Title: mscL (Large-conductance mechanosensitive channel), Akkermansia muciniphila

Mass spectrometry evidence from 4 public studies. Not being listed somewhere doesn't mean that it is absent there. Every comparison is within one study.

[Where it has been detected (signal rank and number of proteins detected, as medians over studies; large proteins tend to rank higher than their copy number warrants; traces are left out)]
• cultured cells  no. 610 of 1300 (3 studies, 460 to 890)
• feces (Mus musculus with Bacteroides caecimuris with Akkermansia muciniphila)  no. 2600 of 3900 (1 study)

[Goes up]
• added Akkermansia muciniphila vs Bacteroides caecimuris alone, in control mice — feces of gnotobiotic mice colonized with Bacteroides caecimuris — quantified only in wild type, +Akkermansia (n=6)
• added Akkermansia muciniphila vs Bacteroides caecimuris alone, in Hsp60-deleted mice — feces of gnotobiotic mice colonized with Bacteroides caecimuris — quantified only in Hsp60 deletion, +Akkermansia (n=6)